**Proteome of an oxaborole-resistant Pseudomonas aeruginosa mutant (mutant 10) compared with its wild-type parent (rows 1–400 of 801)**

Oxaboroles are boron-containing antimicrobials, several of which block protein synthesis at leucyl-tRNA synthetase. A P. aeruginosa PA14 mutant selected for oxaborole resistance was compared with the wild type by whole-cell proteomics after growth in LB to early stationary phase. Gene names follow the PAO1 reference proteome.

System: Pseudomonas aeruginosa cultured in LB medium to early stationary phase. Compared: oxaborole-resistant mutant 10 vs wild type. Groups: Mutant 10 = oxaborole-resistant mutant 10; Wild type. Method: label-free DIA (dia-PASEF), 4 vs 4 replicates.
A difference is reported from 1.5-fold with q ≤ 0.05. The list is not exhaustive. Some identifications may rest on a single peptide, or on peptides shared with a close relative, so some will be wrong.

Of 2810 proteins tested, 389 were higher and 412 lower in “Mutant 10” than in “Wild type”.

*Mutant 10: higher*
gene	description	fold	consistent_replicates	q
PA4714	DUF411 domain-containing protein	26x	4/4	0.006
ccoN1	cytochrome-c oxidase	6.3x	4/4	0.003
hfq	RNA-binding protein Hfq	5.7x	4/4	0.0005
xenB	Xenobiotic reductase	5.5x	4/4	1e-06
erpA	Iron-sulfur cluster insertion protein ErpA	5.4x	4/4	0.0004
PA0318	Fumarylacetoacetase-like C-terminal domain-containing protein	5.4x	4/4	0.002
iscR	IscR	5.3x	4/4	0.007
rpmF	Large ribosomal subunit protein bL32	4.6x	4/4	0.003
PA4319	Stage II sporulation protein M	4.3x	3/3	0.002
PA4639	Lipoprotein	4.2x	4/4	0.004
proC	Pyrroline-5-carboxylate reductase	4.2x	4/4	0.0005
putP	Sodium/proline symporter	4.2x	4/4	0.002
rpsL	Small ribosomal subunit protein uS12	4.1x	4/4	0.002
sdhD	Succinate dehydrogenase hydrophobic membrane anchor subunit	4x	4/4	0.01
PA1333	Lipoprotein	4x	4/4	0.0008
rplC	Large ribosomal subunit protein uL3	3.9x	4/4	0.002
PA3694	Lipoprotein	3.9x	4/4	0.002
PA3865	Probable amino acid binding protein	3.9x	4/4	0.001
ppnP	Pyrimidine/purine nucleoside phosphorylase	3.8x	4/4	0.01
rpsK	Small ribosomal subunit protein uS11	3.7x	4/4	0.001
PA1624	Uncharacterized protein PA1624	3.6x	4/4	0.01
slyD	Peptidyl-prolyl cis-trans isomerase	3.6x	4/4	0.004
PA2946	Cobalt transporter	3.6x	4/4	0.002
moaB1	Molybdenum cofactor biosynthesis protein B	3.5x	4/4	0.003
PA2813	Probable glutathione S-transferase	3.5x	4/4	0.0007
PA2126	ParB/Sulfiredoxin domain-containing protein	3.5x	4/4	0.01
PA2993	FAD:protein FMN transferase	3.5x	4/4	0.003
nqrF	Na(+)-translocating NADH-quinone reductase subunit F	3.3x	4/4	0.002
iscA	Iron-binding protein IscA	3.3x	4/4	0.005
rplP	Large ribosomal subunit protein uL16	3.3x	4/4	0.0008
dapF	Diaminopimelate epimerase	3.3x	4/4	0.002
PA4873	Probable heat-shock protein	3.3x	4/4	0.007
PA1274	Nitroreductase domain-containing protein	3.3x	4/4	0.03
PA3170	Amidohydrolase-related domain-containing protein	3.3x	4/4	0.0009
mexC	Resistance-Nodulation-Cell Division (RND) multidrug efflux membrane fusion protein MexC	3.2x	4/4	0.003
PA0769	DUF4845 domain-containing protein	3.1x	4/4	0.001
PA0528	Probable transcriptional regulator	3.1x	4/4	0.005
PA0634	Phage tail assembly chaperone	3x	4/4	0.002
PA1470	Probable short-chain dehydrogenase	3x	4/4	0.003
trpG	Anthranilate synthase component 2	3x	4/4	0.002
trmL	tRNA (cytidine(34)-2'-O)-methyltransferase	3x	4/4	0.004
holA	DNA polymerase III subunit delta	3x	4/4	0.003
PA3674	Lipoprotein	2.9x	4/4	0.005
apaG	Protein ApaG	2.9x	4/4	0.007
secF	Protein translocase subunit SecF	2.9x	4/4	0.003
PA2973	Probable peptidase	2.9x	4/4	0.001
PA3173	Probable short-chain dehydrogenase	2.9x	4/4	0.001
rpsH	Small ribosomal subunit protein uS8	2.9x	4/4	0.002
PA0534	FAD dependent oxidoreductase domain-containing protein	2.8x	4/4	0.02
PA0456	Probable cold-shock protein	2.8x	4/4	0.01
PA4719	Probable transporter	2.8x	4/4	0.004
glpD	Glycerol-3-phosphate dehydrogenase	2.8x	4/4	0.0002
rpsS	Small ribosomal subunit protein uS19	2.8x	4/4	0.001
anr	Transcriptional activator protein anr	2.8x	4/4	0.002
accB	Biotin carboxyl carrier protein of acetyl-CoA carboxylase	2.8x	4/4	0.0008
cspA	Major cold shock protein CspA	2.8x	4/4	0.02
PA2177	histidine kinase	2.8x	4/4	0.01
PA2812	Probable ATP-binding component of ABC transporter	2.7x	4/4	0.002
ccmH	Cytochrome c-type biogenesis protein CcmH	2.7x	4/4	0.003
PA1608	Probable chemotaxis transducer	2.7x	4/4	0.008
PA3306	Fe2OG dioxygenase domain-containing protein	2.7x	4/4	0.02
PA5195	Heat shock protein 15	2.7x	4/4	0.002
clpS	ATP-dependent Clp protease adapter protein ClpS	2.6x	4/4	0.006
rlmN	Dual-specificity RNA methyltransferase RlmN	2.6x	4/4	0.003
lptC	Lipopolysaccharide export system protein LptC	2.6x	4/4	0.003
pcaB	3-carboxy-cis,cis-muconate cycloisomerase	2.6x	4/4	0.004
nrdB	Ribonucleoside-diphosphate reductase subunit beta	2.6x	4/4	0.001
PA0732	L,D-transpeptidase catalytic domain-containing protein	2.6x	4/4	0.002
PA2972	7-methyl-GTP pyrophosphatase	2.6x	4/4	0.01
rnk	Nucleoside diphosphate kinase regulator	2.6x	4/4	0.004
gph1	Phosphoglycolate phosphatase 1	2.5x	4/4	0.001
PA1677	Isochorismatase-like domain-containing protein	2.5x	4/4	0.004
PA2504	DUF2185 domain-containing protein	2.5x	4/4	0.02
PA5088	Sel1 repeat family protein	2.4x	4/4	0.003
minC	Probable septum site-determining protein MinC	2.4x	4/4	0.02
serC	Phosphoserine aminotransferase	2.4x	4/4	0.005
PA5005	Probable carbamoyl transferase	2.4x	4/4	0.0006
pyrR	Bifunctional protein PyrR	2.4x	4/4	0.003
trmD	tRNA (guanine-N(1)-)-methyltransferase	2.4x	4/4	0.01
secB	Protein-export protein SecB	2.4x	4/4	0.009
osmE	Osmotically inducible lipoprotein OsmE	2.4x	4/4	0.003
PA3753	Uncharacterized protein PA3753	2.4x	4/4	0.002
PA4426	BON domain-containing protein	2.4x	4/4	0.002
ftsW	Probable peptidoglycan glycosyltransferase FtsW	2.4x	4/4	0.05
PA1604	Solute-binding protein family 3/N-terminal domain-containing protein	2.4x	4/4	0.002
migA	Alpha-1,6-rhamnosyltransferase MigA	2.4x	4/4	0.005
PA3441	Probable molybdopterin-binding protein	2.4x	4/4	0.01
PA3403	Protein PsiE	2.3x	4/4	0.04
aroP1	Aromatic amino acid transport protein AroP	2.3x	4/4	0.01
gcvT2	aminomethyltransferase	2.3x	4/4	0.002
rpsN	Small ribosomal subunit protein uS14	2.3x	4/4	0.002
lpxL	Lipid A biosynthesis acyltransferase	2.3x	4/4	0.006
recX	Regulatory protein RecX	2.3x	4/4	0.01
fliN	Flagellar motor switch protein FliN	2.3x	4/4	0.009
PA2266	Probable cytochrome c	2.3x	4/4	0.009
nalD	NalD	2.2x	4/4	0.002
PA4354	HTH arsR-type domain-containing protein	2.2x	4/4	0.007
fliO	Flagellar protein FliO	2.2x	4/4	0.008
slyX	Protein SlyX homolog	2.2x	4/4	0.008
PA3859	Carboxylesterase	2.2x	4/4	0.002
cysH	Adenosine 5'-phosphosulfate reductase	2.2x	4/4	0.003
PA5414	Secreted protein	2.2x	4/4	0.03
cobB	Hydrogenobyrinate a,c-diamide synthase	2.2x	4/4	0.04
folA	Dihydrofolate reductase	2.2x	4/4	0.009
PA2010	Probable transcriptional regulator	2.2x	4/4	0.02
PA0123	Probable transcriptional regulator	2.2x	4/4	0.009
PA3575	Cytochrome b561 bacterial/Ni-hydrogenase domain-containing protein	2.2x	4/4	0.002
PA2601	Probable transcriptional regulator	2.2x	4/4	0.02
cca	Multifunctional CCA protein	2.2x	4/4	0.003
PA1965	Lipoprotein	2.2x	4/4	0.004
gcvH1	Glycine cleavage system H protein 1	2.2x	4/4	0.009
rplL	Large ribosomal subunit protein bL12	2.2x	4/4	0.03
rpmD	Large ribosomal subunit protein uL30	2.2x	4/4	0.01
arcC	Carbamate kinase	2.2x	4/4	0.002
PA0335	Histidinol-phosphatase	2.1x	4/4	0.02
rpsR	Small ribosomal subunit protein bS18	2.1x	4/4	0.003
ptxS	HTH-type transcriptional regulator PtxS	2.1x	4/4	0.04
rplO	Large ribosomal subunit protein uL15	2.1x	4/4	0.002
pilZ	Type 4 fimbrial biogenesis protein PilZ	2.1x	4/4	0.04
PA1064	Lipoprotein	2.1x	4/4	0.003
PA1676	Transmembrane protein	2.1x	4/4	0.01
pagL	Lipid A deacylase PagL	2.1x	4/4	0.02
PA3009	ABC transporter ATP-binding protein	2.1x	4/4	0.002
hupA	DNA-binding protein HU-alpha	2.1x	4/4	0.01
estX	EstX	2x	4/4	0.007
ddlA	D-alanine--D-alanine ligase A	2x	4/4	0.03
spuA	Probable glutamine amidotransferase	2x	4/4	0.01
PA3075	Protein BatD	2x	4/4	0.003
PA4780	non-specific serine/threonine protein kinase	2x	3/3	0.02
lpxA	Acyl-[acyl-carrier-protein]--UDP-N-acetylglucosamine O-acyltransferase	2x	4/4	0.01
murI	Glutamate racemase	2x	4/4	0.002
mraZ	Transcriptional regulator MraZ	2x	4/4	0.01
rplD	Large ribosomal subunit protein uL4	2x	4/4	0.002
PA1113	Probable ATP-binding/permease fusion ABC transporter	2x	4/4	0.01
thrB	Homoserine kinase	2x	4/4	0.01
PA0922	Transcriptional regulator	2x	4/4	0.003
inh	Proteinase inhibitor	2x	4/4	0.04
PA4645	Probable purine/pyrimidine phosphoribosyl transferase	2x	4/4	0.01
pal	Peptidoglycan-associated lipoprotein	2x	4/4	0.002
PA4490	Uncharacterized protein PA4490	2x	4/4	0.01
PA2982	Biopolymer transporter ExbD	1.9x	4/4	0.04
gtrS	Sensor histidine kinase GtrS	1.9x	4/4	0.004
rpmI	Large ribosomal subunit protein bL35	1.9x	4/4	0.02
gcvP1	Glycine dehydrogenase (decarboxylating) 1	1.9x	4/4	0.0001
rpsU	Small ribosomal subunit protein bS21	1.9x	4/4	0.009
ccoP1	Cbb3-type cytochrome c oxidase subunit	1.9x	4/4	0.003
secY	Protein translocase subunit SecY	1.9x	4/4	0.002
PA5445	Probable coenzyme A transferase	1.9x	4/4	0.003
rsmA	Ribosomal RNA small subunit methyltransferase A	1.9x	4/4	0.01
rlmH	Ribosomal RNA large subunit methyltransferase H	1.9x	4/4	0.003
speD	S-adenosylmethionine decarboxylase proenzyme	1.9x	4/4	0.01
PA0277	Peptidase M48 domain-containing protein	1.9x	4/4	0.004
deaD	ATP-dependent RNA helicase DeaD	1.9x	4/4	0.002
pth	Peptidyl-tRNA hydrolase	1.9x	4/4	0.006
PA1076	Acetyl-CoA carboxylase alpha subunit	1.9x	4/4	0.0009
PA0531	Probable glutamine amidotransferase	1.9x	4/4	0.002
PA5291	Probable choline transporter	1.9x	4/4	0.01
PA1680	Serine aminopeptidase S33 domain-containing protein	1.9x	4/4	0.02
PA0446	CoA transferase	1.9x	4/4	0.002
rluC	Ribosomal large subunit pseudouridine synthase C	1.9x	4/4	0.007
PA1096	Flagellar protein FliT	1.9x	4/4	0.02
rplA	Large ribosomal subunit protein uL1	1.9x	4/4	0.002
PA3262	Peptidyl-prolyl cis-trans isomerase	1.9x	4/4	0.002
PA0789	Probable amino acid permease	1.9x	4/4	0.0009
ubiD	3-octaprenyl-4-hydroxybenzoate carboxy-lyase	1.9x	4/4	0.006
PA1204	NAD(P)H-dependent FMN reductase PA1204	1.9x	4/4	0.02
PA3469	Bacterial bifunctional deaminase-reductase C-terminal domain-containing protein	1.8x	4/4	0.04
fleR	Response regulator protein FleR	1.8x	4/4	0.01
PA2911	Probable TonB-dependent receptor	1.8x	4/4	0.002
PA3567	Zinc-type alcohol dehydrogenase-like protein	1.8x	4/4	0.003
rpsD	Small ribosomal subunit protein uS4	1.8x	4/4	0.002

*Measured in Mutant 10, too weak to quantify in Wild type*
gene_name	name	replicates_detected
dusC	tRNA-dihydrouridine(16) synthase	4/4
PA2980	UPF0434 protein PA2980	4/4
mexF	Efflux pump membrane transporter	4/4
phnB	Anthranilate synthase component 2, pyocyanine specific	4/4
PA4222	Probable ATP-binding component of ABC transporter	4/4
PA3234	Probable sodium:solute symporter	4/4
PA1926	YcaO domain-containing protein	4/4
PA5370	Probable major facilitator superfamily (MFS) transporter	4/4
queC	7-cyano-7-deazaguanine synthase	4/4
rnfG	Ion-translocating oxidoreductase complex subunit G	4/4
PA0545	FAD-binding FR-type domain-containing protein	4/4
trpB	Tryptophan synthase beta chain	4/4
tesA	Esterase TesA	4/4
aspP	ADP-ribose pyrophosphatase	4/4
PA0813	Aminotransferase class V domain-containing protein	4/4
PA2598	Luciferase-like domain-containing protein	4/4
hitB	Iron (III)-transport system permease HitB	4/4
PA1408	Uncharacterized protein	4/4
PA2879	Probable transcriptional regulator	4/4
dusB	tRNA-dihydrouridine synthase B	4/4
PA2745	Probable hydrolase	4/4
PA1490	Probable transcriptional regulator	4/4
PA2359	Probable transcriptional regulator	4/4
PA1316	Probable major facilitator superfamily (MFS) transporter	4/4
PA4396	Probable two-component response regulator	4/4
glpE	Thiosulfate sulfurtransferase GlpE	4/4
rcsF	Putative S-adenosylmethionine-dependent methyltransferase RcsF	4/4
PA3454	Probable acyl-CoA thiolase	4/4
PA2759	Lipoprotein	4/4
chpC	Probable chemotaxis protein	4/4
PA3106	Uncharacterized oxidoreductase PA3106	4/4
PA3018	Uncharacterized protein	4/4
moeA1	Molybdopterin molybdenumtransferase	4/4
PA2706	CENP-V/GFA domain-containing protein	4/4
PA0825	TM2 domain-containing protein	4/4
tyrS1	Tyrosine--tRNA ligase 1	4/4
PA1679	N-acetyltransferase	4/4
PA0624	Phage tail assembly protein	4/4
PA0661	Protoporphyrinogen IX oxidase	4/4
PA1617	Probable AMP-binding enzyme	4/4
PA4914	Probable transcriptional regulator	4/4
PA4183	VOC family protein	4/4
PA1126	DUF4234 domain-containing protein	4/4
PA5359	Lipoprotein	4/4
cyaB	CyaB	4/4
PA3350	Flagella basal body P-ring formation protein FlgA	4/4
PA3200	Polymerase/histidinol phosphatase N-terminal domain-containing protein	4/4
PA3782	Probable transcriptional regulator	4/4
PA3961	Probable ATP-dependent helicase	4/4
dut	Deoxyuridine 5'-triphosphate nucleotidohydrolase	4/4
PA2602	3-mercaptopropionate dioxygenase	4/4
ubiT	Ubiquinone biosynthesis accessory factor UbiT	4/4
PA3196	Uncharacterized protein	4/4

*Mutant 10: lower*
gene_name	protein	fold	consistent_replicates	q
cbpD	Chitin-binding protein CbpD	12x	4/4	0.001
agmR	Glycerol metabolism activator	11x	4/4	0.001
PA3726	YaeQ family protein	10x	4/4	0.002
PA0656	Probable HIT family protein	10x	4/4	0.001
PA3829	Xaa-Pro dipeptidyl-peptidase-like domain-containing protein	9.4x	4/4	0.0006
PA1688	Uncharacterized protein	8.7x	4/4	0.002
lasA	Protease LasA	8.6x	4/4	0.01
chiC	chitinase	8.3x	3/3	0.002
mgtA	Magnesium-transporting ATPase, P-type 1	7.1x	4/4	0.0002
PA4703	TfoX C-terminal domain-containing protein	7.1x	2/2	0.01
phzD1/phzD2	Phenazine biosynthesis protein PhzD1	6.6x	4/4	0.004
phzB1	Phenazine biosynthesis protein PhzB1	6.2x	4/4	0.003
PA4738	UPF0337 protein PA4738	6x	4/4	0.0005
PA1914	DUF2599 domain-containing protein	6x	2/2	0.005
PA2331	Carboxymuconolactone decarboxylase-like domain-containing protein	5.8x	4/4	0.0008
PA1464	Probable purine-binding chemotaxis protein	5.8x	4/4	0.001
nqrD	Na(+)-translocating NADH-quinone reductase subunit D	5.7x	4/4	9e-05
PA0122	Hemolysin	5.6x	4/4	0.0008
mucA	Sigma factor AlgU negative regulatory protein	5.4x	4/4	0.002
phzA2	Phenazine biosynthesis protein PhzA2	5.4x	4/4	0.002
PA2069	Probable carbamoyl transferase	5.3x	2/2	0.006
PA4651	Probable pili assembly chaperone	4.9x	3/3	0.002
phzB2	Phenazine biosynthesis protein PhzB2	4.9x	2/2	0.002
acpP2	Acyl carrier protein 2	4.8x	3/3	0.0007
PA3347	STAS domain-containing protein	4.8x	4/4	0.002
oprD	Porin D	4.8x	4/4	3e-05
phzC1	Phospho-2-dehydro-3-deoxyheptonate aldolase	4.8x	4/4	0.009
PA2090	Luciferase-like domain-containing protein	4.7x	3/3	0.003
exsB	Type 3 secretion system pilotin	4.6x	3/3	0.002
PA4049	Solute-binding protein family 3/N-terminal domain-containing protein	4.6x	4/4	0.001
pscB	Type III export apparatus protein	4.6x	2/2	0.002
mscL	Large-conductance mechanosensitive channel	4.3x	3/3	0.002
phzA1	Phenazine biosynthesis protein PhzA1	4.3x	3/3	0.02
PA5028	AAA domain-containing protein	4.3x	4/4	0.002
metE	5-methyltetrahydropteroyltriglutamate--homocysteine methyltransferase	4.2x	4/4	0.0009
phzH	asparagine synthase (glutamine-hydrolyzing)	4.2x	4/4	0.006
phzE1	anthranilate synthase	4.1x	4/4	0.01
clpP2	ATP-dependent Clp protease proteolytic subunit 2	4.1x	4/4	0.002
ubiJ	Ubiquinone biosynthesis accessory factor UbiJ	4.1x	4/4	0.003
mmsB	3-hydroxyisobutyrate dehydrogenase	4.1x	4/4	0.003
phzF1	Trans-2,3-dihydro-3-hydroxyanthranilate isomerase	4.1x	2/2	0.02
PA1404	Uncharacterized protein	4x	2/2	0.006
PA2330	Acyl-CoA dehydrogenase/oxidase N-terminal domain-containing protein	4x	4/4	0.0005
exsD	Transcriptional antiactivator ExsD	4x	4/4	0.0001
PA2366	Uricase PuuD	4x	4/4	0.007
PA2544	N-acetyltransferase domain-containing protein	3.9x	4/4	0.004
PA4078	Probable nonribosomal peptide synthetase	3.9x	4/4	0.002
PA0816	Probable transcriptional regulator	3.8x	4/4	0.001
PA0565	Carboxymuconolactone decarboxylase-like domain-containing protein	3.8x	4/4	0.0008
wspB	CheW-like domain-containing protein	3.8x	4/4	0.002
PA5061	Poly(3-hydroxyalkanoate) granule-associated protein PhaI	3.7x	2/2	0.003
PA5178	Peptidoglycan-binding protein LysM	3.7x	4/4	0.002
PA1530	Transmembrane protein	3.7x	4/4	0.0005
PA2021	DUF3203 family protein	3.7x	4/4	0.002
PA4739	BON domain-containing protein	3.7x	4/4	0.003
PA0540	MAPEG family protein	3.6x	4/4	0.002
bauD	Probable GABA permease	3.6x	4/4	0.02
PA2363	Type VI secretion system baseplate subunit TssK	3.6x	4/4	0.002
ladS	histidine kinase	3.6x	2/2	0.01
PA0057	Metallo-beta-lactamase domain-containing protein	3.6x	4/4	0.003
PA3332	Uncharacterized PhzA/B-like protein PA3332	3.6x	4/4	0.003
mmsA	Methylmalonate-semialdehyde dehydrogenase [acylating]	3.6x	4/4	0.006
PA0743	NAD-dependent L-serine dehydrogenase	3.5x	3/3	0.02
bauA	Beta-alanine--pyruvate aminotransferase	3.5x	4/4	0.0004
glcE	Glycolate oxidase subunit GlcE	3.4x	3/3	0.006
lasB	Elastase	3.4x	4/4	0.02
cheD	Probable chemoreceptor glutamine deamidase CheD	3.3x	4/4	0.009
PA1358	PhnB-like domain-containing protein	3.3x	4/4	0.002
PA3249	Probable transcriptional regulator	3.3x	4/4	0.04
msrP	Protein-methionine-sulfoxide reductase catalytic subunit MsrP	3.3x	3/3	0.002
PA2559	DUF4946 domain-containing protein	3.3x	4/4	0.003
glgE	Alpha-1,4-glucan:maltose-1-phosphate maltosyltransferase	3.3x	4/4	0.0008
PA3710	Probable GMC-type oxidoreductase	3.3x	4/4	0.008
PA5318	DUF2867 domain-containing protein	3.2x	4/4	0.002
phzS	5-methylphenazine-1-carboxylate 1-monooxygenase	3.2x	4/4	0.006
PA1216	Methyltransferase domain-containing protein	3.2x	4/4	0.002
PA5153	Amino acid (Lysine/arginine/ornithine/histidine/octopine) ABC transporter periplasmic binding protein	3.1x	3/3	0.02
pcrH	Regulatory protein PcrH	3.1x	3/3	0.002
PA3739	Probable sodium/hydrogen antiporter	3.1x	4/4	0.009
PA5378	ABC-type glycine betaine transport system substrate-binding domain-containing protein	3x	4/4	0.002
PA4642	Aminopeptidase	3x	4/4	0.003
zapA	Cell division protein ZapA	3x	4/4	0.003
phzG1	Probable pyridoxamine 5'-phosphate oxidase	3x	4/4	0.02
PA0243	Probable transcriptional regulator	3x	4/4	0.0008
PA2475	Probable cytochrome P450	3x	2/2	0.04
pitA	L-methionine sulfoximine/L-methionine sulfone acetyltransferase	3x	4/4	0.003
PA0586	SpoVR family protein	3x	4/4	0.02
PA0444	N-carbamoyl-beta-alanine amidohydrolase	3x	4/4	0.003
PA2414	L-sorbosone dehydrogenase	3x	4/4	0.008
gcvH2	Glycine cleavage system H protein 2	3x	4/4	0.0005
PA4384	Chromosome partitioning protein ParB	2.9x	4/4	0.002
nrdJb	ribonucleoside-diphosphate reductase	2.9x	4/4	0.003
mcpB	Methyl-accepting chemotaxis protein McpB	2.9x	4/4	0.002
fumC2	Fumarate hydratase class II 2	2.9x	4/4	0.0001
PA0961	Probable cold-shock protein	2.8x	4/4	0.004
PA3446	NADPH-dependent FMN reductase-like domain-containing protein	2.8x	4/4	0.003
PA0959	HIT domain-containing protein	2.8x	2/2	0.003
PA0588	PrkA AAA domain-containing protein	2.8x	4/4	0.002
nbdA	Cyclic di-GMP phosphodiesterase NbdA	2.8x	3/3	0.005
PA2134	DUF4142 domain-containing protein	2.8x	4/4	0.01
PA2328	ABC transporter substrate-binding protein	2.7x	4/4	0.002
PA1075	DUF2288 domain-containing protein	2.7x	4/4	0.002
PA1327	Serine protease	2.7x	4/4	0.002
dht	D-hydantoinase/dihydropyrimidinase	2.7x	4/4	0.003
PA4913	Amino acid binding protein	2.7x	4/4	0.002
PA3045	Probable two-component response regulator	2.7x	4/4	0.006
cpo	Chloroperoxidase	2.7x	4/4	0.003
lpd3	Dihydrolipoyl dehydrogenase 3	2.7x	4/4	0.009
PA3922	Uncharacterized protein PA3922	2.7x	4/4	0.002
PA4492	DUF2135 domain-containing protein	2.7x	4/4	0.03
PA5155	Arginine ABC transporter permease protein ArtM	2.7x	4/4	0.004
PA2433	Secreted protein	2.7x	4/4	0.005
PA0460	DUF2780 domain-containing protein	2.7x	4/4	0.002
PA4170	FAD/NAD(P)-binding domain-containing protein	2.7x	4/4	0.006
PA2171	Hemerythrin-like domain-containing protein	2.6x	4/4	0.009
PA5333	DUF4870 domain-containing protein	2.6x	4/4	0.003
gcvP2	Glycine dehydrogenase (decarboxylating) 2	2.6x	4/4	0.002
PA4132	HTH gntR-type domain-containing protein	2.6x	4/4	0.0009
panE	2-dehydropantoate 2-reductase	2.6x	3/3	0.004
lpxO1	Lipopolysaccharide biosynthetic protein LpxO1	2.5x	2/2	0.02
PA3416	Probable pyruvate dehydrogenase E1 component, beta chain	2.5x	4/4	0.006
PA4715	Probable aminotransferase	2.5x	4/4	0.006
PA0704	Probable amidase	2.5x	4/4	0.0009
PA2713	HTH hxlR-type domain-containing protein	2.5x	4/4	0.004
clsA	Cardiolipin synthase A	2.5x	4/4	0.003
PA3327	Probable non-ribosomal peptide synthetase	2.5x	4/4	0.001
fabH	Beta-ketoacyl-[acyl-carrier-protein] synthase III	2.5x	4/4	0.01
brlR	Transcriptional regulator BrlR	2.4x	4/4	0.0005
PA1894	Fe2OG dioxygenase domain-containing protein	2.4x	4/4	0.02
PA2329	Probable ATP-binding component of ABC transporter	2.4x	4/4	0.001
PA2927	Alpha/beta hydrolase	2.4x	4/4	0.001
PA4015	MaoC-like domain-containing protein	2.4x	4/4	0.009
PA1665	FHA domain-containing protein	2.4x	2/2	0.02
PA1618	Putative esterase PA1618	2.4x	4/4	0.004
PA1870	Phosphotransferase system, HPr-related protein	2.4x	3/3	0.04
PA3329	Phthiocerol/phthiodiolone dimycocerosyl transferase	2.4x	4/4	0.003
PA2983	Probable tolQ-type transport protein	2.3x	4/4	0.006
PA0384	Uncharacterized protein	2.3x	4/4	0.003
PA1745	Lipoprotein	2.3x	4/4	0.005
PA2108	Probable decarboxylase	2.3x	3/3	0.02
osmC	Osmotically inducible protein OsmC	2.3x	4/4	0.002
phaC2	Poly(3-hydroxyalkanoic acid) synthase 2	2.3x	4/4	0.004
PA3289	3-isopropylmalate dehydratase	2.3x	4/4	0.007
PA1896	Uncharacterized protein	2.3x	4/4	0.0007
pilP	Type IV pilus inner membrane component PilP	2.3x	4/4	0.02
PA2762	(S)-ureidoglycine aminohydrolase cupin domain-containing protein	2.3x	3/3	0.04
PA3908	Immunity protein 52 domain-containing protein	2.3x	4/4	0.002
cpg2	Carboxypeptidase G2	2.3x	4/4	0.003
PA3785	Copper chaperone PCu(A)C	2.3x	4/4	0.003
PA5545	C4-dicarboxylate ABC transporter	2.3x	4/4	0.04
katE	Catalase HPII	2.3x	4/4	0.007
PA4362	Saccharopine dehydrogenase NADP binding domain-containing protein	2.3x	4/4	0.002
rbsA	Ribose transport protein RbsA	2.2x	4/4	0.002
PA1660	Type VI secretion system baseplate subunit TssF	2.2x	4/4	0.005
PA5381	Uncharacterized protein	2.2x	4/4	0.003
PA1880	Probable oxidoreductase	2.2x	4/4	0.002
PA0178	Chemotaxis protein CheA	2.2x	4/4	0.004
oprC	Copper transport outer membrane porin OprC	2.2x	4/4	0.003
PA3076	PET hydrolase-like domain-containing protein	2.2x	4/4	0.004
PA2152	maltose alpha-D-glucosyltransferase	2.2x	4/4	0.001
parR	Two-component response regulator, ParR	2.2x	4/4	0.009
PA1860	Class I SAM-dependent methyltransferase	2.2x	3/3	0.01
bdhA	3-hydroxybutyrate dehydrogenase	2.2x	4/4	0.05
hemH	Ferrochelatase	2.2x	4/4	0.006
hemD	Uroporphyrinogen-III synthase	2.2x	4/4	0.002
PA0788	peptidoglycan glycosyltransferase	2.2x	4/4	0.003
PA3985	DUF218 domain-containing protein	2.2x	2/2	0.006
PA4463	Ribosome hibernation promoting factor	2.2x	4/4	0.01
PA0440	Probable oxidoreductase	2.2x	2/2	0.01
PA0601	Probable two-component response regulator	2.2x	4/4	0.002
PA1335	Probable two-component response regulator	2.2x	4/4	0.008
PA5269	Uncharacterized protein	2.2x	4/4	0.02

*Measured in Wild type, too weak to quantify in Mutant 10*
symbol	description	replicates_detected
mexH	Probable Resistance-Nodulation-Cell Division (RND) efflux membrane fusion protein	4/4
mexI	Probable Resistance-Nodulation-Cell Division (RND) efflux transporter	4/4
PA0221	Probable aminotransferase	4/4
PA2864	DoxX family protein	4/4

MexF was detected only in the mutant, and the MexT-regulated proteins XenB and PA2813 were raised. Quorum-sensing-controlled products fell, including phenazine enzymes, LasA protease, chitinase ChiC and the chitin-binding protein CbpD, while the porin OprD dropped and MexH and MexI were not detected. The causal mutation is not given.